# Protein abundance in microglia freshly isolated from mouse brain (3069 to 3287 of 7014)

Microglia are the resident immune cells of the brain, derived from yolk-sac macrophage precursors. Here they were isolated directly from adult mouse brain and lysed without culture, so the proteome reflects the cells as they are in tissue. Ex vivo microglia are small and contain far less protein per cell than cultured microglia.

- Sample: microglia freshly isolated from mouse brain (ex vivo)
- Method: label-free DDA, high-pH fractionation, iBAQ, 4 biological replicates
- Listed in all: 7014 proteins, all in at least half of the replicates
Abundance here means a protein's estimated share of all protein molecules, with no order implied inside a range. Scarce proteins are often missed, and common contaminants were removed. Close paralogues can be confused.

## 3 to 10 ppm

| gene name | accession | description |
| --- | --- | --- |
| Aagab | Q8R2R3 | Alpha- and gamma-adaptin-binding protein p34 |
| Abcc3 | B2RX12 | ATP-binding cassette sub-family C member 3 |
| Abhd6 | Q8R2Y0 | Monoacylglycerol lipase ABHD6 |
| Abraxas1 | Q8BPZ8 | BRCA1-A complex subunit Abraxas 1 |
| Acsl4 | Q9QUJ7 | Long-chain-fatty-acid--CoA ligase 4 |
| Alad | P10518 | Delta-aminolevulinic acid dehydratase |
| Alg14 | Q9D081 | UDP-N-acetylglucosamine transferase subunit ALG14 |
| Apobr | Q8VBT6 | Apolipoprotein B receptor |
| Arid2 | E9Q7E2 | AT-rich interactive domain-containing protein 2 |
| Arid4a | F8VPQ2 | AT-rich interactive domain-containing protein 4A |
| Atg5 | Q99J83 | Autophagy protein 5 |
| Atp8a1 | P70704 | Phospholipid-transporting ATPase IA |
| Bloc1s2 | Q9CWG9 | Biogenesis of lysosome-related organelles complex 1 subunit 2 |
| Bnip1 | Q6QD59 | Vesicle transport protein SEC20 |
| Bptf | A2A654 | Bromodomain PHD finger transcription factor |
| Brd9 | Q3UQU0 | Bromodomain-containing protein 9 |
| C5ar1 | P30993 | C5a anaphylatoxin chemotactic receptor 1 |
| Carhsp1 | Q9CR86 | Calcium-regulated heat stable protein 1 |
| Cc2d1b | Q8BRN9 | Coiled-coil and C2 domain-containing protein 1B |
| Cd47 | Q61735 | Leukocyte surface antigen CD47 |
| Cdyl | Q9WTK2 | Chromodomain Y-like protein |
| Cebpb | P28033 | CCAAT/enhancer-binding protein beta |
| Chd8 | Q09XV5 | Chromodomain-helicase-DNA-binding protein 8 |
| Ckap5 | A2AGT5 | Cytoskeleton-associated protein 5 |
| Clcn7 | O70496 | H(+)/Cl(-) exchange transporter 7 |
| Cmklr1 | P97468 | Chemerin-like receptor 1 |
| Cnpy4 | Q8BQ47 | Protein canopy homolog 4 |
| Cox7a2 | P48771 | Cytochrome c oxidase subunit 7A2, mitochondrial |
| Crebbp | P45481 | Histone lysine acetyltransferase CREBBP |
| Crym | O54983 | Ketimine reductase mu-crystallin |
| Cttnbp2nl | Q99LJ0 | CTTNBP2 N-terminal-like protein |
| Cyhr1 | Q9QXA1 | Cysteine and histidine-rich protein 1 |
| Dcaf5 | Q80T85 | DDB1- and CUL4-associated factor 5 |
| Ddx50 | Q99MJ9 | ATP-dependent RNA helicase DDX50 |
| Ddx56 | Q9D0R4 | Probable ATP-dependent RNA helicase DDX56 |
| Derl2 | Q8BNI4 | Derlin-2 |
| Dhx16 | G3X8X0 | Pre-mRNA-splicing factor ATP-dependent RNA helicase DHX16 |
| Dnajb12 | Q9QYI4 | DnaJ homolog subfamily B member 12 |
| Dnajc11 | Q5U458 | DnaJ homolog subfamily C member 11 |
| Dtd1 | Q9DD18 | D-aminoacyl-tRNA deacylase 1 |
| Eeig2 | Q8BQS4 | EEIG family member 2 |
| Eif1ad | Q3THJ3 | Probable RNA-binding protein EIF1AD |
| Eif2b3 | B1AUN2 | Translation initiation factor eIF2B subunit gamma |
| Eif4e3 | Q9DBB5 | Eukaryotic translation initiation factor 4E type 3 |
| Elac2 | Q80Y81 | Zinc phosphodiesterase ELAC protein 2 |
| Elf2 | Q9JHC9 | ETS-related transcription factor Elf-2 |
| Entpd6 | Q3U0P5 | Ectonucleoside triphosphate diphosphohydrolase 6 |
| Ep400 | Q8CHI8 | E1A-binding protein p400 |
| Erlin1 | Q91X78 | Erlin-1 |
| Exoc5 | Q3TPX4 | Exocyst complex component 5 |
| Exoc7 | O35250 | Exocyst complex component 7 |
| Fads1 | Q920L1 | Acyl-CoA (8-3)-desaturase |
| Fam168a | Q8BGZ2 | Protein FAM168A |
| Fam3a | Q9D8T0 | Protein FAM3A |
| Fermt2 | Q8CIB5 | Fermitin family homolog 2 |
| Fhod1 | Q6P9Q4 | FH1/FH2 domain-containing protein 1 |
| Fmr1 | P35922 | Fragile X messenger ribonucleoprotein 1 |
| Fndc3a | Q8BX90 | Fibronectin type-III domain-containing protein 3A |
| Folr1 | P35846 | Folate receptor alpha |
| Ftsj3 | Q9DBE9 | pre-rRNA 2'-O-ribose RNA methyltransferase FTSJ3 |
| Gaa | P70699 | Lysosomal alpha-glucosidase |
| Gab1 | Q9QYY0 | GRB2-associated-binding protein 1 |
| Galc | P54818 | Galactocerebrosidase |
| Galnt7 | Q80VA0 | N-acetylgalactosaminyltransferase 7 |
| Gamt | O35969 | Guanidinoacetate N-methyltransferase |
| Gapvd1 | Q6PAR5 | GTPase-activating protein and VPS9 domain-containing protein 1 |
| Gcdh | Q60759 | Glutaryl-CoA dehydrogenase, mitochondrial |
| Gde1 | Q9JL56 | Glycerophosphodiester phosphodiesterase 1 |
| Golt1b | Q9CR60 | Vesicle transport protein GOT1B |
| Gosr1 | O88630 | Golgi SNAP receptor complex member 1 |
| Gpm6b | P35803 | Neuronal membrane glycoprotein M6-b |
| Grwd1 | Q810D6 | Glutamate-rich WD repeat-containing protein 1 |
| Gtf2e1 | Q9D0D5 | General transcription factor IIE subunit 1 |
| Gtf2e2 | Q9D902 | General transcription factor IIE subunit 2 |
| Hacd2 | Q9D3B1 | Very-long-chain (3R)-3-hydroxyacyl-CoA dehydratase 2 |
| Herc4 | Q6PAV2 | Probable E3 ubiquitin-protein ligase HERC4 |
| Hook3 | Q8BUK6 | Protein Hook homolog 3 |
| Ing4 | Q8C0D7 | Inhibitor of growth protein 4 |
| Ints10 | Q8K2A7 | Integrator complex subunit 10 |
| Irak4 | Q8R4K2 | Interleukin-1 receptor-associated kinase 4 |
| Itpr2 | Q9Z329 | Inositol 1,4,5-trisphosphate-gated calcium channel ITPR2 |
| Jade2 | Q6ZQF7 | E3 ubiquitin-protein ligase Jade-2 |
| Kdm2a | P59997 | Lysine-specific demethylase 2A |
| Kpna2 | P52293 | Importin subunit alpha-1 |
| Lamtor5 | Q9D1L9 | Ragulator complex protein LAMTOR5 |
| Lemd2 | Q6DVA0 | LEM domain-containing protein 2 |
| Maea | Q4VC33 | E3 ubiquitin-protein transferase MAEA |
| Mak16 | Q8BGS0 | Protein MAK16 homolog |
| Mapk9 | Q9WTU6 | Mitogen-activated protein kinase 9 |
| Marchf5 | Q3KNM2 | E3 ubiquitin-protein ligase MARCHF5 |
| Mcmbp | Q8R3C0 | Mini-chromosome maintenance complex-binding protein |
| Mcu | Q3UMR5 | Calcium uniporter protein, mitochondrial |
| Mdc1 | Q5PSV9 | Mediator of DNA damage checkpoint protein 1 |
| Mgat4a | Q812G0 | Alpha-1,3-mannosyl-glycoprotein 4-beta-N-acetylglucosaminyltransferase A |
| Mideas | E9Q2I4 | Mitotic deacetylase associated SANT domain protein |
| Mier1 | Q5UAK0 | Mesoderm induction early response protein 1 |
| Mindy2 | Q6PDI6 | Ubiquitin carboxyl-terminal hydrolase MINDY-2 |
| Mllt1 | Q9ERL0 | Btk-PH-domain binding protein |
| Mon2 | Q80TL7 | Protein MON2 homolog |
| Mrps23 | Q8VE22 | Small ribosomal subunit protein mS23 |
| Mvb12b | Q6KAU4 | Multivesicular body subunit 12B |
| Mylk | Q6PDN3 | Myosin light chain kinase, smooth muscle |
| Nacc2 | Q9DCM7 | Nucleus accumbens-associated protein 2 |
| Naglu | O88325 | Alpha-N-acetylglucosaminidase |
| Nbn | Q9R207 | Nibrin |
| Ncoa3 | O09000 | Nuclear receptor coactivator 3 |
| Ncor2 | Q9WU42 | Nuclear receptor corepressor 2 |
| Nefm | P08553 | Neurofilament medium polypeptide |
| Nek6 | Q9ES70 | Serine/threonine-protein kinase Nek6 |
| Nfatc1 | O88942 | Nuclear factor of activated T-cells, cytoplasmic 1 |
| Ngdn | Q9DB96 | Neuroguidin |
| Nherf2 | Q9JHL1 | Na(+)/H(+) exchange regulatory cofactor NHE-RF2 |
| Niban1 | Q3UW53 | Protein Niban 1 |
| Nol9 | Q3TZX8 | Polynucleotide 5'-hydroxyl-kinase NOL9 |
| Nrbp1 | Q99J45 | Nuclear receptor-binding protein |
| Nrdc | Q8BHG1 | Nardilysin |
| Nsrp1 | Q5NCR9 | Nuclear speckle splicing regulatory protein 1 |
| Ormdl1 | Q921I0 | ORM1-like protein 1 |
| Osbpl9 | A2A8Z1 | Oxysterol-binding protein-related protein 9 |
| Ovca2 | Q9D7E3 | Esterase OVCA2 |
| P2rx4 | Q9JJX6 | P2X purinoceptor 4 |
| Pcp4 | P63054 | Calmodulin regulator protein PCP4 |
| Pdcd4 | Q61823 | Programmed cell death protein 4 |
| Pelo | Q80X73 | Protein pelota homolog |
| Phf10 | Q9D8M7 | PHD finger protein 10 |
| Phf3 | B2RQG2 | PHD finger protein 3 |
| Phyhipl | Q8BGT8 | Phytanoyl-CoA hydroxylase-interacting protein-like |
| Plekhf2 | Q91WB4 | Pleckstrin homology domain-containing family F member 2 |
| Plod3 | Q9R0E1 | Multifunctional procollagen lysine hydroxylase and glycosyltransferase LH3 |
| Pnisr | A2AJT4 | Arginine/serine-rich protein PNISR |
| Polr1f | Q78WZ7 | DNA-directed RNA polymerase I subunit RPA43 |
| Ppme1 | Q8BVQ5 | Protein phosphatase methylesterase 1 |
| Ppp1r10 | Q80W00 | Serine/threonine-protein phosphatase 1 regulatory subunit 10 |
| Prcp | Q7TMR0 | Lysosomal Pro-X carboxypeptidase |
| Prpsap1 | Q9D0M1 | Phosphoribosyl pyrophosphate synthase-associated protein 1 |
| Pten | O08586 | Phosphatidylinositol 3,4,5-trisphosphate 3-phosphatase and dual-specificity protein phosphatase PTEN |
| Ptrhd1 | D3Z4S3 | Putative peptidyl-tRNA hydrolase PTRHD1 |
| Pum2 | Q80U58 | Pumilio homolog 2 |
| Pum3 | Q8BKS9 | Pumilio homolog 3 |
| Rab3ip | Q68EF0 | Rab-3A-interacting protein |
| Rab43 | Q8CG50 | Ras-related protein Rab-43 |
| Rabep2 | Q91WG2 | Rab GTPase-binding effector protein 2 |
| Rabggta | Q9JHK4 | Geranylgeranyl transferase type-2 subunit alpha |
| Rbm33 | Q9CXK9 | RNA-binding protein 33 |
| Rcl1 | Q9JJT0 | RNA 3'-terminal phosphate cyclase-like protein |
| Rfk | Q8CFV9 | Riboflavin kinase |
| Rhot1 | Q8BG51 | Mitochondrial Rho GTPase 1 |
| Rmdn1 | Q9DCV4 | Regulator of microtubule dynamics protein 1 |
| Rpf2 | Q9JJ80 | Ribosome production factor 2 homolog |
| Rsbn1 | Q80T69 | Lysine-specific demethylase 9 |
| Rxrb | P28704 | Retinoic acid receptor RXR-beta |
| Saal1 | Q9D2C2 | Protein SAAL1 |
| Sall2 | Q9QX96 | Sal-like protein 2 |
| Sbno1 | Q689Z5 | Protein strawberry notch homolog 1 |
| Sepsecs | Q6P6M7 | O-phosphoseryl-tRNA(Sec) selenium transferase |
| Serinc3 | Q9QZI9 | Serine incorporator 3 |
| Setd1a | E9PYH6 | Histone-lysine N-methyltransferase SETD1A |
| Sgpp1 | Q9JI99 | Sphingosine-1-phosphate phosphatase 1 |
| Slc27a1 | Q60714 | Long-chain fatty acid transport protein 1 |
| Slc44a2 | Q8BY89 | Choline transporter-like protein 2 |
| Smad2 | Q62432 | Mothers against decapentaplegic homolog 2 |
| Smad4 | P97471 | Mothers against decapentaplegic homolog 4 |
| Smarcal1 | Q8BJL0 | SWI/SNF-related matrix-associated actin-dependent regulator of chromatin subfamily A-like protein 1 |
| Snx20 | Q9D2Y5 | Sorting nexin-20 |
| Snx9 | Q91VH2 | Sorting nexin-9 |
| Spata13 | Q5DU57 | Spermatogenesis-associated protein 13 |
| Stk38 | Q91VJ4 | Serine/threonine-protein kinase 38 |
| Strn | O55106 | Striatin |
| Strn3 | Q9ERG2 | Striatin-3 |
| Stx6 | Q9JKK1 | Syntaxin-6 |
| Suox | Q8R086 | Sulfite oxidase, mitochondrial |
| Suz12 | Q80U70 | Polycomb protein Suz12 |
| Syp | Q62277 | Synaptophysin |
| Syt1 | P46096 | Synaptotagmin-1 |
| Taco1 | Q8K0Z7 | Translational activator of cytochrome c oxidase 1 |
| Tanc2 | A2A690 | Protein TANC2 |
| Tap2 | P36371 | Antigen peptide transporter 2 |
| Tbc1d15 | Q9CXF4 | TBC1 domain family member 15 |
| Thumpd2 | Q9CZB3 | U6 snRNA (guanine-N(2))-methyltransferase THUMPD2 |
| Tmem100 | Q9CQG9 | Transmembrane protein 100 |
| Tmem104 | Q3TB48 | Transmembrane protein 104 |
| Tmem87a | Q8BXN9 | Transmembrane protein 87A |
| Tpk1 | Q9R0M5 | Thiamine pyrophosphokinase 1 |
| Tppp3 | Q9CRB6 | Tubulin polymerization-promoting protein family member 3 |
| Trappc2 | Q9CQP2 | Trafficking protein particle complex subunit 2 |
| Trappc6b | Q9D289 | Trafficking protein particle complex subunit 6B |
| Trim47 | Q8C0E3 | E3 ubiquitin-protein ligase TRIM47 |
| Trip11 | E9Q512 | Thyroid hormone receptor interactor 11 |
| Ttc33 | Q9D6K7 | Tetratricopeptide repeat protein 33 |
| U2af1l4 | Q8BGJ9 | Splicing factor U2AF 26 kDa subunit |
| Ubash3b | Q8BGG7 | Ubiquitin-associated and SH3 domain-containing protein B |
| Ube2d1 | P61080 | Ubiquitin-conjugating enzyme E2 D1 |
| Ube2g1 | P62254 | Ubiquitin-conjugating enzyme E2 G1 |
| Ube2q1 | Q7TSS2 | Ubiquitin-conjugating enzyme E2 Q1 |
| Ube3a | O08759 | Ubiquitin-protein ligase E3A |
| Ubr5 | Q80TP3 | E3 ubiquitin-protein ligase UBR5 |
| Uckl1 | Q91YL3 | Uridine-cytidine kinase-like 1 |
| Usp24 | B1AY13 | Ubiquitin carboxyl-terminal hydrolase 24 |
| Usp4 | P35123 | Ubiquitin carboxyl-terminal hydrolase 4 |
| Usp48 | Q3V0C5 | Ubiquitin carboxyl-terminal hydrolase 48 |
| Usp8 | Q80U87 | Ubiquitin carboxyl-terminal hydrolase 8 |
| Utp14a | Q640M1 | U3 small nucleolar RNA-associated protein 14 homolog A |
| Utp15 | Q8C7V3 | U3 small nucleolar RNA-associated protein 15 homolog |
| Utp3 | Q9JI13 | Something about silencing protein 10 |
| Utp6 | Q8VCY6 | U3 small nucleolar RNA-associated protein 6 homolog |
| Vamp7 | P70280 | Vesicle-associated membrane protein 7 |
| Vmp1 | Q99KU0 | Vacuole membrane protein 1 |
| Vps51 | Q3UVL4 | Vacuolar protein sorting-associated protein 51 homolog |
| Washc3 | Q9CR27 | WASH complex subunit 3 |
| Washc4 | Q3UMB9 | WASH complex subunit 4 |
| Wdfy2 | Q8BUB4 | WD repeat and FYVE domain-containing protein 2 |
| Wdr70 | Q3TWF6 | WD repeat-containing protein 70 |
| Xpot | Q9CRT8 | Exportin-T |
| Xylb | Q3TNA1 | Xylulose kinase |
| Yaf2 | Q99LW6 | YY1-associated factor 2 |
| Yipf6 | Q8BR70 | Protein YIPF6 |
| Zbtb7a | O88939 | Zinc finger and BTB domain-containing protein 7A |
| Zcchc10 | Q9CX48 | Zinc finger CCHC domain-containing protein 10 |
| Znf513 | Q6PD29 | Zinc finger protein 513 |